pflA Pyruvate formate-lyase-activating enzyme in Staphylococcus aureus [Q2G1D7]

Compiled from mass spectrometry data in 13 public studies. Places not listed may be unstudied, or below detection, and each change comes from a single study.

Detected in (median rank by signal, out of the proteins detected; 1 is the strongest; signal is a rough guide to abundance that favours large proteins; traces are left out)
• cultured cells | #670 of 1500 (9 studies, middle half 510 to 780)

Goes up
• Staphylococcus aureus strain BPH2760 cultured cells; pooled human serum (2 h) vs RPMI 1640 medium (2 h): 2x (n=6)
• ciprofloxacin-resistant Staphylococcus aureus (strain NCTC 8325 background); A549 cell infection environment vs TSB medium: quantified only in Cip-R A549 (n=3)
• Staphylococcus aureus USA300 JE2 strains grown in Mueller-Hinton broth; monensin-resistant mutant 1 vs susceptible parent strain: 1.7x (n=2)
• Staphylococcus aureus USA300 JE2 strains grown in Mueller-Hinton broth; monensin-resistant mutant 2 vs susceptible parent strain: 13x (n=2)
• Staphylococcus aureus USA300 JE2 strains grown in Mueller-Hinton broth; monensin-resistant mutant 3 vs susceptible parent strain: 2.9x (n=2)
• Staphylococcus aureus USA300 JE2 strains grown in Mueller-Hinton broth; monensin-resistant mutant 4 vs susceptible parent strain: 2.6x (n=2)

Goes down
• Staphylococcus aureus USA300 Lac (JE2) cells; 6 µM L15 (5 h) vs DMSO: 26x (n=4)
• cells of Staphylococcus aureus USA300 LAC grown in TSB; 16 h vs 3 h of growth: 2x (n=4)
• Staphylococcus aureus USA300 JE2 cultures in BHI broth; cefazolin (16 µg/mL) vs untreated: 6.1x (n=3)
• Staphylococcus aureus JE2 (MRSA) cultures grown on agar; growth on bovine serum vs growth on BHI: quantified only in BHI (n=5)